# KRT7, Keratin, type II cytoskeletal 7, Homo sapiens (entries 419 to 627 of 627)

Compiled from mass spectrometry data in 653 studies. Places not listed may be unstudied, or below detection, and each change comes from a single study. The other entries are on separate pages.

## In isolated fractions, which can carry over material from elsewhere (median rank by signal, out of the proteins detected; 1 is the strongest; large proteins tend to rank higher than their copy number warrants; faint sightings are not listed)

- frontal cortex, extracellular matrix — rank 110 of 900 (1 study)
- endometrial tumor, extracellular vesicles — rank 110 of 900 (1 study)
- skin, soluble ECM extract — rank 97 of 700 (1 study)
- SUM159PT cells, lipid droplets — rank 95 of 620 (1 study)
- lung scaffold, decellularized extracellular matrix — rank 87 of 480 (1 study)
- endothelial cells, soluble fraction — rank 94 of 530 (1 study)
- UM-UC-3 cells, extracellular matrix — rank 110 of 650 (1 study)
- RL95-2 cells, extracellular vesicles — rank 170 of 1400 (1 study)
- pancreatic ductal adenocarcinoma cells, secretome — rank 240 of 3100 (1 study)
- vascular smooth muscle cells, extracellular matrix — rank 100 of 480 (1 study)
- H3255 cells, culture medium — rank 140 of 840 (1 study)
- MCF10A cells, extracellular vesicles — rank 260 of 2100 (1 study)
- pancreatic cancer cell lines, cell surface — rank 340 of 3600 (1 study)
- BxPC-3 cells, extracellular vesicles — rank 150 of 650 (1 study)
- IMR-90 cells, insoluble fraction — rank 510 of 7300 (1 study)
- keratinocytes, culture medium — rank 210 of 1200 (1 study)
- DOK cells, migrasomes — rank 300 of 2300 (1 study)
- brain microvascular endothelial cells, extracellular vesicles — rank 290 of 2200 (2 studies, 250 to 330)
- PC-3 cells, extracellular vesicles — rank 390 of 3600 (1 study)
- MDA-MB-231 cells, extracellular vesicles — rank 250 of 1500 (2 studies, 74 to 420)
- fibroblasts, mitochondria — rank 330 of 2300 (1 study)
- middle frontal gyrus, membranes — rank 280 of 1700 (1 study)
- JEG-3 cells, extracellular vesicles — rank 300 of 1600 (1 study)
- MDA-MB-231 cells, cytosol — rank 480 of 4200 (1 study)
- MDA-MB-231 cells, membranes — rank 490 of 4300 (1 study)
- PANC-1 cells, cell surface — rank 290 of 1400 (1 study)
- liver, RIPA-soluble fraction — rank 370 of 2200 (1 study)
- JEG-3 cells, extracellular vesicles (Homo sapiens with Zika virus) — rank 330 of 1600 (1 study)
- HPDE cells, culture medium — rank 430 of 2000 (1 study)
- MDA-MB-231 cells, culture medium — rank 520 of 2700 (3 studies, 260 to 550)
- kidney tubulointerstitium, extracellular matrix-enriched fraction — rank 390 of 1500 (1 study)
- breast cancer cell lines, culture medium — rank 440 of 1500 (1 study)
- breast adipose tissue, extracellular vesicles — rank 590 of 2300 (1 study)
- ARPE-19 cells, early endosomes — rank 690 of 2600 (1 study)
- ascites, extracellular vesicles — rank 800 of 2900 (1 study)
- liver, low-speed pellet — rank 1000 of 3600 (1 study)

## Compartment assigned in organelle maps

- mitochondrion (UniProt gives cytoplasm) — NCI-H1568 cells, NCI-H1975 cells, NCI-H2009 cells
- chromatin (UniProt gives cytoplasm) — CFBE41o- cells

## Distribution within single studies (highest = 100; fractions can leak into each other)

- ABC-1 cells 100, RERF-LC-KJ cells 62, PC-3 cells 1
- hCMEC/D3 cells crude membranes 100, hCMEC/D3 cells plasma membrane 94, HBMEC/ciB cells crude membranes 7, HBMEC/ciB cells plasma membrane 7
- SK-BR-3 cells 100, HCC1954 cells 71, HCC1937 cells 56, HCC70 cells 39, down to MCF7 cells 13
- BT-20 cells 100, HCC1419 cells 95, SUM149PT cells 73, HCC38 cells 63, down to MCF7 cells 17
- SUM185PE cells 100, HCC1937 cells 79, MDA-MB-468 cells 73, HCC1599 cells 62, down to BT-549 cells 24
- BxPC-3 cells 100, PANC-1 cells 25, HPNE cells 18
- hepatic stellate cells 100, liver sinusoidal endothelial cells 27
- foreskin fibroblasts 100, induced pluripotent stem cells 14, embryoid bodies 14
- induced pluripotent stem cells 100, HT-29 cells 31, RKO cells 6
- foreskin fibroblasts 100, embryoid bodies 27, embryonic stem cells 22
- embryoid bodies 100, foreskin fibroblasts 65, embryonic stem cells 26
- BT-20 cells 100, HCC1937 cells 36, MDA-MB-415 cells 23, T47D cells 10, down to MCF7 cells 1
- SK-BR-3 cells membranes 100, PNT2 cells membranes 79
- MKN cells 100, NUGC cells 38
- PH5CH hepatocytes 100, SNU-182 cells 54, HuH-1 cells 43, HuH-6 cells 41, down to HepG2 cells 15
- A431 cells 100, NCI-H1975 cells 48, MCF7 cells 1, LPS141 cells 1
- HPAC cells 100, Panc 10.05 cells 60, SW1990 cells 40, PANC-1 cells 1, down to MIA PaCa-2 cells 1
- PH5CM-LTb1 cells 100, PH5CH-LTm cells 70, PH5CH cells 66, SNU-182 cells 36, down to HepG2 cells 10
- NCI-H1975 cells culture medium 100, NCI-H1437 cells culture medium 65, NCI-H23 cells culture medium 42
- pancreatic stellate cells 100, PANC-1 and stellate cell co-culture 16
- pancreatic stellate cells 100, PANC-1 and stellate cell co-culture 19
- CaOV3 cells 100, NIH:OVCAR-3 cells 43, OVSAHO cells 23, ES-2 cells 16, down to SK-OV-3 cells 7
- gastric tumor tissue 100, gastric tumor stroma 10, gastric tumor tissue immune cells 7
- MCF10A cells 100, MDA-MB-231 cells 35, BT-549 cells 1

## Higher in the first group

- human A431 epidermoid carcinoma cells; gefitinib (48 h) vs untreated, both with BCL6 siRNA: 1.4-fold (n=3)
- human A549-ACE2 cells; SARS-CoV-2 infection (24 h) vs mock: 1.7-fold (n=4)
- extracellular vesicles isolated from human amniotic fluid; term vs second trimester gestation: 2.7-fold (n=6)
- human ASC/TERT1 adipose-derived mesenchymal stem cells carrying a control shRNA vector; osteogenic induction for 14 days vs growth medium (day 0), control shRNA cells: 2.2-fold (n=3)
- primary normal human bronchial epithelial cells (NHBE) grown in culture; SARS-CoV-2 infection vs mock, both vehicle-treated: 1.6-fold (n=6)
- embryoid bodies differentiated from human HS980 embryonic stem cells vs human HS980 embryonic stem cells; embryoid body differentiation vs undifferentiated stem cells: 3.8-fold (n=3)
- esophageal biopsies from humans; Barrett's esophagus vs normal esophagus: 15-fold (n=5)
- microdissected parenchymal regions of pancreas from pancreatic ductal adenocarcinoma patients; neoplastic parenchyma vs histologically healthy acinar parenchyma: 6.5-fold (n=9)
- culture medium of human HaCaT keratinocytes; V8 protease (24 h) vs vehicle control: 1.8-fold (n=5)
- human HCCLM3 hepatocellular carcinoma cells; TGFB1 (10 ng/mL, 48 h) vs untreated: 1.7-fold (n=3)
- human HCT116 colon cancer cells; 20 µM berberine vs DMSO control: 2.1-fold (n=3, technical repeats)
- human HCT116 colon cancer cells; 40 µM berberine vs DMSO control: 2.6-fold (n=3, technical repeats)
- immature hepatocytes (day 16 of differentiation) derived from human embryonic stem cells; HNF4A DNA-binding domain deletion vs wild type, at day 16: 2.7-fold (n=4)
- 3D spheroids of primary human hepatocytes; two weeks vs one week in culture, untreated: 4.2-fold (n=3)
- 3D spheroids of primary human hepatocytes; serum-free substitute vs fetal bovine serum at seeding, 1 week culture: 3.8-fold (n=4)
- 3D spheroids of primary human hepatocytes; serum-free substitute vs fetal bovine serum at seeding, 2 weeks culture: 4.4-fold (n=4)
- 3D spheroids of primary human hepatocytes; serum-free substitute vs fetal bovine serum at seeding, 3 weeks culture: 3.3-fold (n=4)
- human HT29 colorectal cancer cells; PHD2 and GSTP1 double knockout vs control: 3.2-fold (n=3)
- induced hepatocytes differentiated from human iPSCs in culture vs human induced pluripotent stem cells; induced hepatocytes vs iPSCs, both control: 5-fold (n=5)
- human iPSC-derived cardiomyocytes; day 60 vs day 5 of maturation, wild type: 18-fold (n=3)
- human iPSC-derived cardiomyocytes; day 60 vs day 5 of maturation, cTnC D65A mutant: 14-fold (n=3)
- human induced pluripotent stem cells differentiated into keratinocytes in culture; day 17 of differentiation vs day 0: 150-fold (n=5)
- human Ff-I01 iPSCs differentiated into hepatocyte-like cells in 2D culture; day 21 of differentiation vs day 0 iPSCs: 3.1-fold (n=3)
- adjacent non-tumour kidney tissue from patients with chromophobe renal cell carcinoma; chromophobe renal cell carcinoma tumour vs adjacent healthy kidney tissue: 7.1-fold (n=10)
- iPSC-derived kidney organoids at day 20 of differentiation; hypoxia (1% O2, 48 h) vs normoxia at day 20: 1.5-fold (n=4)
- iPSC-derived kidney organoids at day 25 of differentiation; hypoxia (1% O2, 48 h) then 5-day normoxic recovery vs normoxia at day 25: 2.4-fold (n=4)
- RIPA-soluble protein fraction of human liver tissue; severe alcohol-related hepatitis vs healthy liver: 9.4-fold (n=11)
- RIPA-soluble protein fraction of human liver tissue; alcohol-related cirrhosis vs healthy liver: 3.9-fold (n=11)
- RIPA-soluble protein fraction of human liver tissue; severe alcohol-related hepatitis vs alcohol-related cirrhosis: 2.3-fold (n=12)
- RIPA-insoluble protein fraction of human liver tissue; severe alcohol-related hepatitis vs healthy liver: 3.4-fold (n=11)
- formalin-fixed paraffin-embedded non-small cell lung cancer tissue; lung adenocarcinoma vs squamous cell carcinoma: 4.4-fold (n=14)
- human MDA-MB-231 breast cancer cells; palbociclib (7 days) vs DMSO, in serum-containing medium: 3-fold (n=2)
- human MDA-MB-231 breast cancer cells; palbociclib (7 days) vs DMSO, serum-free medium for the last 24 h: 2.3-fold (n=3)
- serum-free culture medium of human MDA-MB-231 breast cancer cells; palbociclib (7 days) vs DMSO: 2.2-fold (n=3)
- formalin-fixed paraffin-embedded pancreas tissue from people; pancreatic ductal adenocarcinoma vs normal: 7.2-fold (n=9)
- pancreatic cells differentiated in vitro from human embryonic stem cell line HUES8; day 59 duct-like organoids vs day 13 pancreatic progenitors: 2.5-fold (n=3)
- human PaTu-8902 pancreatic cancer cells; 500 nM brequinar (7 days) vs DMSO: 1.3-fold (n=3)
- human PaTu-8902 pancreatic cancer cells; 5 uM brequinar (7 days) vs DMSO: 1.6-fold (n=3)
- human PC-3 prostate cancer cells; long-term zinc treatment vs untreated: 3.1-fold (n=3)
- in vitro differentiated human SGBS adipocytes; 10 µM TBBPA vs DMSO (8 days): 1.7-fold (n=4)
- human SKOV3-IP1 ovarian cancer cells; 500 nM decitabine vs untreated: 1.6-fold (n=3)
- sputum of people with cystic fibrosis; ELX/TEZ/IVA treatment vs baseline before treatment: 2.2-fold (n=23)

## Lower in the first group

- human 22Rv1 prostate cancer cells vs human RWPE-1 benign prostate epithelial cells; 22Rv1 prostate cancer cells vs benign RWPE-1 cells, both in MEM: 6.5-fold (n=3)
- human A1847 ovarian cancer cells; dBET6-resistant vs parental: 26-fold (n=4)
- human A1847 ovarian cancer cells; thalidomide-degrader-resistant vs parental: 7.3-fold (n=4)
- high-abundance-protein-depleted serum from adult humans; COVID-19 patients vs healthy controls: 1.7-fold (n=7)
- human bone marrow-derived mesenchymal stromal cells expanded in culture; adipogenic differentiation (14 days) vs undifferentiated: 3.2-fold (n=5)
- human BT-549 breast cancer cells vs human MCF-10A breast epithelial cells; BT-549 triple-negative breast cancer cells vs non-tumorigenic MCF-10A cells: 460-fold (n=9)
- colorectal carcinoma tissue vs colorectal adenoma tissue; colorectal cancer vs adenoma: 1.6-fold (n=30)
- 10-week cortical organoids differentiated from human induced pluripotent stem cells vs human induced pluripotent stem cells (UCLiOO017-A-1 line); cortical organoids (IDMA medium) vs undifferentiated iPSCs: quantified only in iPSC (n=3)
- adipocytes differentiated in culture from stromal vascular fraction cells of human subcutaneous adipose tissue; rosiglitazone vs solvent control: 9.8-fold (n=7)
- esophageal biopsies from people; active eosinophilic esophagitis vs controls without active disease: 6.1-fold (n=15)
- human HCC827 lung adenocarcinoma cells; gefitinib-resistant HCC827/GR vs parental HCC827: 2.3-fold (n=3)
- human HCT116 colorectal cancer cells; BRG1 knockout after 8 months vs early time point: 4.4-fold (n=2)
- human Hep3B hepatoma cells with endogenous PNPLA3 (HiBiT-tagged); PNPLA3-I148M vs wild-type PNPLA3: 2.8-fold (n=8)
- human Hep3B hepatoma cells with endogenous PNPLA3 (HiBiT-tagged); PNPLA3-I148M vs wild-type PNPLA3, both treated with oleic acid for 16 h: 3.4-fold (n=8)
- human Huh7 cells; 10 µM DUBTAC A1 (48 h) vs DMSO: 1.7-fold (n=3)
- NP-40-insoluble fraction of human IMR90 lung fibroblasts; replicative senescent vs proliferative: 12-fold (n=4)
- NP-40-insoluble fraction of human IMR90 lung fibroblasts; replicative senescent vs proliferative, both ATP-supplemented: 14-fold (n=4)
- NP-40-soluble fraction of human IMR90 lung fibroblasts; replicative senescent vs proliferative: quantified only in Proliferative (n=4)
- NP-40-soluble fraction of human IMR90 lung fibroblasts; replicative senescent vs proliferative, both ATP-supplemented: quantified only in Proliferative ATP (n=4)
- proliferative early-passage human IMR90 lung fibroblasts; serum starvation (0.01% FBS, 1 day) vs complete medium: 1.6-fold (n=3)
- human IMR90 lung fibroblasts; replicative senescent vs proliferative cells: 3-fold (n=4)
- human IMR90 lung fibroblasts; replicative senescence vs proliferative cells: 10-fold (n=4)
- human IMR90 lung fibroblasts; replicative senescence vs proliferative: 9.3-fold (n=4)
- human IMR90 lung fibroblasts; replicative senescence vs proliferative, both treated with 8 uM Bortezomib for 4 h: 8.9-fold (n=4)
- human hiPSC-derived Ngn2-induced neurons vs human hiPSCs; Ngn2-induced neurons (18 days) vs hiPSCs: 21-fold (n=2)
- human iPSC-derived cells carrying doxycycline-inducible NGN2, cultured feeder-free; day 7 of neuronal induction vs undifferentiated iPSCs: 2.7-fold (n=3)
- human iPSC-derived cells carrying doxycycline-inducible NGN2, cultured feeder-free; day 14 of neuronal induction vs undifferentiated iPSCs: 3.1-fold (n=3)
- human induced pluripotent stem cells differentiated into keratinocytes in culture; passage 0 vs day 17 of differentiation: 2.5-fold (n=5)
- human KOLF2.1J iPSCs differentiated into neurons in culture; day 3 of neuronal differentiation vs undifferentiated iPSCs: 2.7-fold (n=5)
- human KOLF2.1J iPSCs differentiated into neurons in culture; day 7 of neuronal differentiation vs undifferentiated iPSCs: quantified only in day 0 (n=5)
- human KOLF2.1J iPSCs differentiated into neurons in culture; day 21 of neuronal differentiation vs undifferentiated iPSCs: quantified only in day 0 (n=5)
- human KOLF2.1J iPSCs differentiated into neurons in culture; day 28 of neuronal differentiation vs undifferentiated iPSCs: quantified only in day 0 (n=5)
- human Ff-I01 iPSCs differentiated into hepatocyte-like cells in 2D culture; day 4 of differentiation vs day 0 iPSCs: 4.6-fold (n=2)
- human Ff-I01 iPSCs differentiated into hepatocyte-like cells in 2D culture; day 7 of differentiation vs day 0 iPSCs: 6.2-fold (n=3)
- human Ff-I01 iPSCs differentiated into hepatocyte-like cells in 2D culture; day 9 of differentiation vs day 0 iPSCs: 4.8-fold (n=3)
- human Ff-I01 iPSCs differentiated into hepatocyte-like cells in 2D culture; day 11 of differentiation vs day 0 iPSCs: 1.8-fold (n=3)
- human Ff-I01 iPSCs differentiated into hepatocyte-like cells in 2D culture; day 13 of differentiation vs day 0 iPSCs: 1.5-fold (n=3)
- fresh-frozen tumour tissue from patients with liver or bile duct cancers; hepatocellular carcinoma vs intrahepatic cholangiocarcinoma on normal liver: 4.4-fold (n=6)
- immune cell-depleted cell pellets (tumor, hepatocyte and stromal cells) from liver tissue of patients with hepatocellular carcinoma; hepatocellular carcinoma tumor vs adjacent non-tumorous liver: 8.4-fold (n=29)
- early-stage non-small cell lung cancer tumours; squamous cell carcinoma vs adenocarcinoma: 2.1-fold (n=32)
- early-stage non-small cell lung cancer tumours; large cell carcinoma vs adenocarcinoma: 1.5-fold (n=22)
- early-stage non-small cell lung cancer tumours; large cell neuroendocrine carcinoma vs adenocarcinoma: 1.9-fold (n=10)
- primary non-small cell lung tumours from patients; squamous cell carcinoma vs adenocarcinoma: 14-fold (n=24)
- human MDA-MB-231 breast cancer cells vs human MCF-10A breast epithelial cells; MDA-MB-231 triple-negative breast cancer cells vs non-tumorigenic MCF-10A cells: 2.9-fold (n=9)
- primary human myotubes differentiated in culture from skeletal muscle myoblasts in serum-free medium; IGF1 supplementation vs none, day 3 of differentiation: 2-fold (n=4)
- primary human myotubes differentiated in culture from skeletal muscle myoblasts in serum-free medium; IGF1 supplementation vs none, day 5 of differentiation: 2.4-fold (n=4)
- primary human myotubes differentiated in culture from skeletal muscle myoblasts in serum-free medium; IGF1 supplementation vs none, day 7 of differentiation: 3.2-fold (n=4)
- primary human myotubes differentiated in culture from skeletal muscle myoblasts in serum-free medium; IGF1 supplementation vs none, day 8 of differentiation: 2.9-fold (n=4); this study has 3 more such comparisons
- human NCI-H510 small cell lung cancer cells with doxycycline-inducible ONECUT2; ONECUT2 induction with doxycycline vs uninduced: 1.8-fold (n=4)
- formalin-fixed paraffin-embedded pancreas tissue from people; pancreatoblastoma vs normal: 12-fold (n=9)
- formalin-fixed paraffin-embedded pancreas tissue from people; pancreatoblastoma vs acinar cell carcinoma: 13-fold (n=10)
- laser-microdissected cells from formalin-fixed prostate tissue of a patient with signet ring cell carcinoma; signet ring carcinoma cells vs non-cancerous epithelial cells: 8.6-fold (n=3)
- human RWPE-1 benign prostate epithelial cells; KSFM vs MEM culture medium in RWPE-1 cells: 2.4-fold (n=3)
- human pluripotent stem cells differentiating into cerebral organoids; 4 days vs 0 min of differentiation: 2.1-fold (n=4)
- human pluripotent stem cells differentiating into cerebral organoids; 8 days vs 0 min of differentiation: 2.2-fold (n=4)
- human SUM159 breast cancer cells; MZ1-resistant vs parental: 2.3-fold (n=4)
- human naive pluripotent stem cells differentiated in 2D culture toward trophectoderm; 2% DMSO vs N2B27 medium without DMSO: 2.6-fold
- urothelial bladder cancer tissue from patients; stage T2-T3 grade 3 vs stage Ta grade 1 tumours: 2.8-fold (n=6)
- tissue-engineered human veins; reconditioning with whole blood vs decellularized: 1.6-fold (n=15)

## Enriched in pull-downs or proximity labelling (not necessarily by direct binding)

- EdU-labelled chromatin pull-downs from human cultured cells; 1 µM EdU vs no EdU: quantified only in 1 µM EdU (n=3)
- engineered vascular tissues (fibrin-based 3D hydrogels) from primary human aortic smooth muscle cells, deglycosylated; guanidine-extracted ECM-enriched fraction vs tissue lysis buffer soluble fraction: 11-fold (n=7)
- anti-FLAG pull-downs from human HCT116 colon cancer cells; FLAG-MAPK1 pull-down vs empty vector pull-down: 2.4-fold (n=6)
- anti-FLAG pull-downs from human umbilical vein endothelial cells (HUVECs) transduced with adenovirus; FLAG-YAP S127A pull-down vs GFP control pull-down: 2.2-fold (n=3)
- anti-Flag BAR pull-downs from human MCF7-Tet-Off cells with inducible ERα-Flag; ERα-Flag BAR without doxycycline vs with doxycycline (ERα-Flag silenced): 10-fold (n=3)
- streptavidin pull-downs of newly synthesized extracellular matrix proteins from human NCI-H358 lung carcinoma cell tumoroids; Ac4GalNAz-labelled pull-down vs vehicle (DMSO) pull-down: 3.7-fold (n=4)

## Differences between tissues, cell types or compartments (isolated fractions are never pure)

- Homo sapiens; blood outgrowth endothelial cells vs umbilical vein endothelial cells, both untreated: 18-fold higher (n=3)
- archival FFPE triple-negative breast cancer tissue, laser-microdissected cellular neighborhoods; immune-enriched vs tumor-enriched cellular neighborhood: 6.5-fold lower (n=4)
- Homo sapiens; cultured fibroblasts vs cultured keratinocytes: 110-fold lower (n=5)
- laser-capture microdissected formalin-fixed lung tissue from humans; epithelium overlying fibroblastic foci vs IPF alveoli: 3.1-fold higher (n=11)
- laser-microdissected epithelial cells from human fallopian tube lesions and high-grade serous carcinoma; FOXJ1-positive vs FOXJ1-negative epithelium: 3.6-fold lower (n=25)
- Homo sapiens; fibroblasts vs embryonic stem cells: 10-fold higher (n=3)
- laser-capture microdissected formalin-fixed lung tissue from humans; fibroblastic foci vs IPF alveoli: 3.6-fold lower (n=12)
- Homo sapiens; fibroblasts vs iPSCs: 7-fold higher (n=3)
- Homo sapiens; foreskin fibroblasts vs H9 embryonic stem cells: 4.5-fold higher (n=3)
- Homo sapiens; foreskin fibroblasts vs HS980 embryonic stem cells: 2.5-fold higher (n=3)
- Homo sapiens foreskin fibroblasts; nuclear vs cytoplasmic fraction, mock-infected: 31-fold higher (n=3)
- Homo sapiens; tumor cell regions vs cancer-associated fibroblast regions: 9.3-fold higher (n=3)
- Homo sapiens plasma membrane; HBMEC/ciB vs hCMEC/D3 plasma membrane: 14-fold lower (n=3)
- Homo sapiens; immortalized HCMEC/D3 cells vs primary HBMVEC: 1.9-fold higher (n=3)
- Homo sapiens; HepG2 cells vs PH5CH hepatocytes: 6.6-fold lower (n=3)
- Homo sapiens; HLE cells vs PH5CH hepatocytes: 2.3-fold lower (n=3)
- Homo sapiens; HT-29 cells vs iPSCs: 3.2-fold lower (n=3)
- Homo sapiens; KURAMOCHI vs OVSAHO cells: quantified only in OVSAHO (n=6)
- Homo sapiens; KURAMOCHI vs NIHOVCAR3 cells: quantified only in NIHOVCAR3 (n=6)
- Homo sapiens; KURAMOCHI vs CAOV3 cells: quantified only in CAOV3 (n=6)
- Homo sapiens; MCF-7 vs HEK293 cells: 1.6-fold higher (n=3)
- extracellular vesicles from human MDA-MB-231 breast cancer cells; MoVes vs small EVs: 1.7-fold lower (n=3)
- Homo sapiens; ductal organoids vs exocrine tissue: 13-fold higher (n=2)
- Homo sapiens; stroma vs tumor epithelium: 28-fold lower (n=15)
- Homo sapiens; PC3 vs 22RV1 cells, both vehicle controls in full medium: 12-fold higher (n=2)
- Homo sapiens; RKO cells vs iPSCs: 16-fold lower (n=3)
- Homo sapiens; visceral vs subcutaneous adipose tissue: 2.9-fold higher (n=32)

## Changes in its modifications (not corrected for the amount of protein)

- K117 ubiquitination (GlyGly on lysine) (P08729): human HepG2 cells stably transduced with lentivirus; serpinc1 overexpression vs control lentivirus: 2.1-fold higher (n=3)
- K130 ubiquitination (GlyGly-Lys) (P08729): human A549-ACE2 cells; SARS-CoV-2 infection (24 h) vs mock: 4.9-fold higher (n=4)
- K296 ubiquitination (GlyGly-Lys) (P08729): human A549-ACE2 cells; SARS-CoV-2 infection (24 h) vs mock: quantified only in SARS-CoV-2 24 h (n=4)
- K326 ubiquitination (GlyGly-Lys) (P08729): human A549-ACE2 cells; SARS-CoV-2 infection (24 h) vs mock: 1.9-fold higher (n=4)
- K348 ubiquitination (GlyGly-Lys) (P08729): human A549-ACE2 cells; SARS-CoV-2 infection (24 h) vs mock: 2.7-fold higher (n=4)
- K348 ubiquitination (GlyGly on lysine) (P08729): human HepG2 cells stably transduced with lentivirus; serpinc1 overexpression vs control lentivirus: 1.8-fold higher (n=3)
- S2 phosphorylation (P08729): human T24 bladder cancer cells; hypoxia and glucose deprivation vs normoxia and glucose-replete: 2.1-fold lower (n=3)
- S38 phosphorylation (P08729): human 5637 bladder cancer cells; hypoxia and glucose deprivation vs normoxia and glucose-replete: 2.6-fold higher (n=3)
- S6 phosphorylation (P08729): human 5637 bladder cancer cells; hypoxia and glucose deprivation vs normoxia and glucose-replete: 4.2-fold higher (n=3)
- T289 phosphorylation (P08729): differentiated human SGBS adipocytes at day 12; 2 µM rosiglitazone vs solvent control: quantified only in rosiglitazone (n=4)
- Y40 phosphorylation (P08729): human A549 cells; HBSS starvation (1 h) vs fed DMEM: 1.8-fold lower (n=6)
- Y40 phosphorylation (P08729): human H1975 lung adenocarcinoma cells; osimertinib-resistant AZR3 vs sensitive parental, both DMSO-treated: 2.5-fold lower (n=3)
- Y40 phosphorylation (P08729): human H1975 lung adenocarcinoma cells; osimertinib-resistant AZR4 vs sensitive parental, both DMSO-treated: 1.9-fold lower (n=3)